Tc00.1047053506825.200 (Uncharacterized protein), Trypanosoma cruzi [Q4DZE3]

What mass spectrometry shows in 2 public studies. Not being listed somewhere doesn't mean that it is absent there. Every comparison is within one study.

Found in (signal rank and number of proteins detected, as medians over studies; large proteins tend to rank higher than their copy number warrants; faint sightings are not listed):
• cultured cells [no. 1300 of 1900 (1 study)]
• amastigotes [no. 2500 of 4700 (1 study)]
• epimastigotes [no. 4500 of 7500 (1 study)]